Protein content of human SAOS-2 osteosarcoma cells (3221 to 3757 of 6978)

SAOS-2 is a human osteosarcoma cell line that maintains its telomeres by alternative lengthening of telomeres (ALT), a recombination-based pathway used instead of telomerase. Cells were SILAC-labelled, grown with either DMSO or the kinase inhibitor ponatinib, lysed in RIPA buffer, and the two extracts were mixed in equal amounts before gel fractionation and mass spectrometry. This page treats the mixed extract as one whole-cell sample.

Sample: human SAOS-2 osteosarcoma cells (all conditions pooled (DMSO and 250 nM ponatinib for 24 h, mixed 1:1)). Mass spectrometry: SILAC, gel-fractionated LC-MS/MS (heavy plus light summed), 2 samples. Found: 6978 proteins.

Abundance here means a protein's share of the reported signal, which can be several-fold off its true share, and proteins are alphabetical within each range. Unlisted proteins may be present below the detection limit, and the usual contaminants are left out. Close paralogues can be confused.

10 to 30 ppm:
symbol	accession
AAMDC	Q9H7C9
ACBD5	Q5T8D3
ACLY	P53396
ACSS3	Q9H6R3
ADO	Q96SZ5
AGAP3	Q96P47
AGPAT4	Q9NRZ5
AHCYL2	Q96HN2
AHDC1	Q5TGY3
AIDA	Q96BJ3
AIMP2	Q13155
AKAP17A	Q02040
AKT2	P31751
ALG1	Q9BT22
ALKBH5	Q6P6C2
ANO6	Q4KMQ2
ANP32E	Q9BTT0
AP1S1	P61966
APAF1	O14727
APIP	Q96GX9
APPL1	Q9UKG1
ARAF	P10398
ARFGEF1	Q9Y6D6
ARG2	P78540
ARHGAP12	Q8IWW6
ARID2	Q68CP9
ARMC10	Q8N2F6
ARMC9	Q7Z3E5
ASCC1	Q8N9N2
ASF1A	Q9Y294
ASF1B	Q9NVP2
ATAD1	Q8NBU5
ATAD2	Q6PL18
ATP2B1	P20020
ATP6V0A2	Q9Y487
ATR	Q13535
AURKB	Q96GD4
BABAM1	Q9NWV8
BLM	P54132
BNIP1	Q12981
BPNT1	O95861
BPNT2	Q9NX62
BRD8	Q9H0E9
BRIX1	Q8TDN6
C2CD5	Q86YS7
C8orf33	Q9H7E9
CA13	Q8N1Q1
CAMKK1	Q8N5S9
CBX1	P83916
CBX8	Q9HC52
CCDC12	Q8WUD4
CCDC51	Q96ER9
CCDC97	Q96F63
CCPG1	Q9ULG6
CD2BP2	O95400
CDCA8	Q53HL2
CDK16	Q00536
CDK6	Q00534
CDK7	P50613
CDK9	P50750
CDKAL1	Q5VV42
CDS2	O95674
CENPB	P07199
CEP164	Q9UPV0
CERT1	Q9Y5P4
CFDP1	Q9UEE9
CHCHD4	Q8N4Q1
CHCHD6	Q9BRQ6
CHLSN	Q9BRJ6
CHMP1B	Q7LBR1
CHMP2A	O43633
CHMP6	Q96FZ7
CHMP7	Q8WUX9
CHTF18	Q8WVB6
CHUK	O15111
CIAO1	O76071
CLCN7	P51798
CLN6	Q9NWW5
CLPP	Q16740
CMC1	Q7Z7K0
CMSS1	Q9BQ75
CNIH1	O95406
CNOT2	Q9NZN8
CNPY2	Q9Y2B0
COA3	Q9Y2R0
COG2	Q14746
COG4	Q9H9E3
COIL	P38432
COQ8B	Q96D53
COX17	Q14061
COX20	Q5RI15
COX6B1	P14854
COX7A2L	O14548
CPVL	Q9H3G5
CRABP2	P29373
CREB1/CREM	P16220
CTBP2	P56545
CTSL	P07711
CTU2	Q2VPK5
CWF19L1	Q69YN2
CYBC1	Q9BQA9
CYFIP2	Q96F07
DCAKD	Q8WVC6
DCTN6	O00399
DCUN1D5	Q9BTE7
DDX10	Q13206
DDX52	Q9Y2R4
DGAT1	O75907
DHX33	Q9H6R0
DHX37	Q8IY37
DHX8	Q14562
DMAP1	Q9NPF5
DMXL1	Q9Y485
DNAJC17	Q9NVM6
DNAJC19	Q96DA6
DNAJC21	Q5F1R6
DNAJC5	Q9H3Z4
DNMBP	Q6XZF7
DOCK5	Q9H7D0
DOP1B	Q9Y3R5
DPAGT1	Q9H3H5
DPY30	Q9C005
DUS3L	Q96G46
DUSP12	Q9UNI6
DYRK1A	Q13627
ECT2	Q9H8V3
EEF2K	O00418
EEFSEC	P57772
EGFR	P00533
EHD3	Q9NZN3
ELL	P55199
ELOVL1	Q9BW60
ELP2	Q6IA86
EMILIN1	Q9Y6C2
EML1	O00423
EML2	O95834
EML3	Q32P44
ENC1	O14682
ENG	P17813
ENPP1	P22413
EOGT	Q5NDL2
EP400	Q96L91
EPB41	P11171
ERBIN	Q96RT1
ERCC2	P18074
ERI3	O43414
ERLEC1	Q96DZ1
EXTL2	Q9UBQ6
EZH2	Q15910
FAAP100	Q0VG06
FAH	P16930
FAIM	Q9NVQ4
FAM120B	Q96EK7
FBXO7	Q9Y3I1
FCHO2	Q0JRZ9
FER	P16591
FIBP	O43427
FLNB	O75369
FMNL3	Q8IVF7
FN1	P02751
FNBP1	Q96RU3
FPGS	Q05932
FPGT	O14772
FRG1	Q14331
FYCO1	Q9BQS8
GALNT10	Q86SR1
GANAB	Q14697
GAR1	Q9NY12
GEMIN6	Q8WXD5
GGA1	Q9UJY5
GGA2	Q9UJY4
GINS4	Q9BRT9
GLA	P06280
GLRX5	Q86SX6
GOLPH3L	Q9H4A5
GPX1	P07203
GRAMD1A	Q96CP6
GTF2A2	P52657
GTF2E2	P29084
GTF2H4	Q92759
GTPBP6	O43824
GXYLT1	Q4G148
HAUS5	O94927
HAUS6	Q7Z4H7
HDAC7	Q8WUI4
HDDC2	Q7Z4H3
HEATR5B	Q9P2D3
HECTD4	Q9Y4D8
HECW2	Q9P2P5
HIGD2A	Q9BW72
HLCS	P50747
HMCES	Q96FZ2
HNRNPR	O43390
HSF1	Q00613
IGF2BP1	Q9NZI8
IK	Q13123
IKBKB	O14920
INPP4A	Q96PE3
INTS14	Q96SY0
INTS6	Q9UL03
IP6K1	Q92551
IRAK4	Q9NWZ3
ITPK1	Q13572
ITPKB	P27987
ITPR3	Q14573
JAGN1	Q8N5M9
KAT7	O95251
KATNAL1	Q9BW62
KGD4	P82909
KIAA1217	Q5T5P2
KIF20A	O95235
KIF3A	Q9Y496
KIF7	Q2M1P5
KIRREL1	Q96J84
LAMTOR3	Q9UHA4
LCMT1	Q9UIC8
LDLR	P01130
LDLRAP1	Q5SW96
LIPA	P38571
LONP2	Q86WA8
LOXL2	Q9Y4K0
LPCAT1	Q8NF37
LRRC1	Q9BTT6
LUC7L	Q9NQ29
LZTFL1	Q9NQ48
MAGEA9	P43362
MAN1A1	P33908
MAP1LC3B/MAP1LC3B2	Q9GZQ8
MAP2K3	P46734
MAP3K20	Q9NYL2
MAP3K7	O43318
MAPK14	Q16539
MAPK7	Q13164
MAPK9	P45984
MAPRE2	Q15555
MAU2	Q9Y6X3
MED17	Q9NVC6
MED4	Q9NPJ6
METTL16	Q86W50
MFN1	Q8IWA4
MIA2	Q96PC5
MIER1	Q8N108
MKRN2	Q9H000
MLH1	P40692
MORC2	Q9Y6X9
MOSPD2	Q8NHP6
MPHOSPH10	O00566
MROH1	Q8NDA8
MRPL10	Q7Z7H8
MRPL14	Q6P1L8
MRPL40	Q9NQ50
MRPL48	Q96GC5
MRPL53	Q96EL3
MRPL55	Q7Z7F7
MRPL58	Q14197
MRPS2	Q9Y399
MRPS25	P82663
MRPS35	P82673
MSRB3	Q8IXL7
MT-ATP8	P03928
MT-ND5	P03915
MTA3	Q9BTC8
MTCH2	Q9Y6C9
MTMR14	Q8NCE2
MTMR3	Q13615
MTMR6	Q9Y217
MTSS2	Q765P7
MYADM	Q96S97
MYD88	Q99836
NACC1	Q96RE7
NADK2	Q4G0N4
NAGLU	P54802
NARS2	Q96I59
NAT14	Q8WUY8
NBEAL1	Q6ZS30
NCAPD3	P42695
NCBP2	P52298
NCOA5	Q9HCD5
NDUFA11	Q86Y39
NDUFAB1	O14561
NDUFAF3	Q9BU61
NDUFB1	O75438
NDUFB3	O43676
NDUFB6	O95139
NDUFB8	O95169
NDUFS7	O75251
NEK7	Q8TDX7
NELFA	Q9H3P2
NEU1	Q99519
NFKB2	Q00653
NHP2	Q9NX24
NOC4L	Q9BVI4
NOL6	Q9H6R4
NOM1	Q5C9Z4
NOMO1	Q15155
NOTCH2	Q04721
NOTUM	Q6P988
NTPCR	Q9BSD7
NUBP2	Q9Y5Y2
NUDCD3	Q8IVD9
NUDT2	P50583
NUDT9	Q9BW91
NUFIP2	Q7Z417
NUMBL	Q9Y6R0
OBSL1	O75147
OCRL	Q01968
OPA3	Q9H6K4
OS9	Q13438
OSBPL3	Q9H4L5
OXSM	Q9NWU1
PAK4	O96013
PARD3	Q8TEW0
PATL1	Q86TB9
PAXIP1	Q6ZW49
PCCA	P05165
PCIF1	Q9H4Z3
PCNT	O95613
PDCD2L	Q9BRP1
PDE5A	O76074
PDZD11	Q5EBL8
PEX1	O43933
PEX6	Q13608
PHF3	Q92576
PHKA1	P46020
PI4K2B	Q8TCG2
PIH1D1	Q9NWS0
PIN4	Q9Y237
PLEKHA2	Q9HB19
PLK1	P53350
PLPBP	O94903
PLSCR1	O15162
PLXNA1	Q9UIW2
PNPO	Q9NVS9
POLE4	Q9NR33
POMGNT2	Q8NAT1
POMP	Q9Y244
PPFIA1	Q13136
PPOX	P50336
PPP1R13L	Q8WUF5
PPP6R2	O75170
PPWD1	Q96BP3
PREPL	Q4J6C6
PRIM1	P49642
PRKCD	Q05655
PRNP	P04156
PRORP	O15091
PSMD4	P55036
PSME3IP1	Q9GZU8
PTDSS1	P48651
PTGES	O14684
PTGR2	Q8N8N7
PTPN14	Q15678
PWP1	Q13610
PWP2	Q15269
QPCTL	Q9NXS2
QTRT2	Q9H974
RAB11FIP1	Q6WKZ4
RAB22A	Q9UL26
RAB31	Q13636
RAB3B	P20337
RAB5A	P20339
RAB8B	Q92930
RALGAPB	Q86X10
RANBP6	O60518
RAP2A	P10114
RAP2B	P61225
RAP2C	Q9Y3L5
RAPH1	Q70E73
RASAL2	Q9UJF2
RBM15B	Q8NDT2
RBM22	Q9NW64
RBM5	P52756
RCOR1	Q9UKL0
REL	Q04864
RELA	Q2TAM5
RFT1	Q96AA3
RFTN1	Q14699
RHOT1	Q8IXI2
RIDA	P52758
RIOK1	Q9BRS2
RIOK2	Q9BVS4
RMND1	Q9NWS8
RNASEH2A	O75792
RNASEH2B	Q5TBB1
RNF123	Q5XPI4
RNF40	O75150
RNGTT	O60942
RNPS1	Q15287
ROCK1	Q13464
RPAP2	Q8IXW5
RPIA	P49247
RPL36AL	Q969Q0
RPS27A	P62979
RPS6KB1	P23443
RRAGA/RRAGB	Q7L523
RRAS2	P62070
RWDD4	Q6NW29
S100A10	P60903
SAFB2	Q14151
SAMD11	Q96NU1
SAP30BP	Q9UHR5
SBNO1	A3KN83
SCAF8	Q9UPN6
SCARB1	Q8WTV0
SCD	O00767
SCD5	Q86SK9
SCO1	O75880
SDAD1	Q9NVU7
SDC2	P34741
SDHC	Q99643
SELENOS	Q9BQE4
SELENOT	P62341
SENP3	Q9H4L4
SEPTIN2	Q15019
SERINC1	Q9NRX5
SFSWAP	Q12872
SGSH	P51688
SH3BGRL2	Q9UJC5
SHPK	Q9UHJ6
SLC25A29	Q8N8R3
SLC38A1	Q9H2H9
SLC4A7	Q9Y6M7
SLC9A1	P19634
SLFN5	Q08AF3
SMAD4	Q13485
SMAD5	Q99717
SMAP	O00193
SMARCD3	Q6STE5
SMG8	Q8ND04
SMN1	Q16637
SMNDC1	O75940
SMYD5	Q6GMV2
SNTA1	Q13424
SNX15	Q9NRS6
SOD3	P08294
SOS1	Q07889
SPAG5	Q96R06
SPAG7	O75391
SPC25	Q9HBM1
SPG21	Q9NZD8
SPTLC2	O15270
SRSF10	O75494
STAG1	Q8WVM7
STARD13	Q9Y3M8
STK4	Q13043
STON2	Q8WXE9
STX4	Q12846
SUGP1	Q8IWZ8
SUPV3L1	Q8IYB8
SUSD5	O60279
SV2A	Q7L0J3
SYNGR1	O43759
SYNJ2BP	P57105
SYNPO2	Q9UMS6
TACC1	O75410
TAF2	Q6P1X5
TAF6	P49848
TBPL1	P62380
TCEA1	P23193
TCP11L1	Q9NUJ3
TDP2	O95551
TEX2	Q8IWB9
TGFB2	P61812
TGFBRAP1	Q8WUH2
THEM6	Q8WUY1
THYN1	Q9P016
TJAP1	Q5JTD0
TMA16	Q96EY4
TMCO1	Q9UM00
TMEM106B	Q9NUM4
TMEM205	Q6UW68
TMEM30A	Q9NV96
TMEM38B	Q9NVV0
TMEM41B	Q5BJD5
TMEM59	Q9BXS4
TMTC3	Q6ZXV5
TOE1	Q96GM8
TOM1L1	O75674
TOX4	O94842
TRADD	Q15628
TRAF2	Q12933
TRAPPC12	Q8WVT3
TRAPPC2L	Q9UL33
TRMT10C	Q7L0Y3
TRMT1L	Q7Z2T5
TRMT61A	Q96FX7
TSC1	Q92574
TSEN34	Q9BSV6
TSPAN15	O95858
TSPYL1	Q9H0U9
TSR2	Q969E8
TTC4	O95801
TTC9C	Q8N5M4
TUBGCP4	Q9UGJ1
TUT4	Q5TAX3
TXLNG	Q9NUQ3
UBR3	Q6ZT12
UNC119B	A6NIH7
UQCC1	Q9NVA1
URGCP	Q8TCY9
USP28	Q96RU2
USP36	Q9P275
USP8	P40818
UTP14A	Q9BVJ6
UTP3	Q9NQZ2
VIPAS39	Q9H9C1
VPS26C	O14972
VPS36	Q86VN1
VPS39	Q96JC1
VPS8	Q8N3P4
VTI1A	Q96AJ9
VTI1B	Q9UEU0
VWA8	A3KMH1
WDR3	Q9UNX4
WDR33	Q9C0J8
WDR43	Q15061
WDR45B	Q5MNZ6
WDR48	Q8TAF3
WIZ	O95785
WTAP	Q15007
XPO4	Q9C0E2
XPO6	Q96QU8
XXYLT1	Q8NBI6
YRDC	Q86U90
YTHDF1	Q9BYJ9
YTHDF3	Q7Z739
ZC3H11A	O75152
ZC3H7B	Q9UGR2
ZFTRAF1	P0DTL6
ZFYVE16	Q7Z3T8
ZMYM2	Q9UBW7
ZMYM4	Q5VZL5
ZMYND8	Q9ULU4
ZNF148	Q9UQR1
ZNF346	Q9UL40
ZNF687	Q8N1G0
ZYG11B	Q9C0D3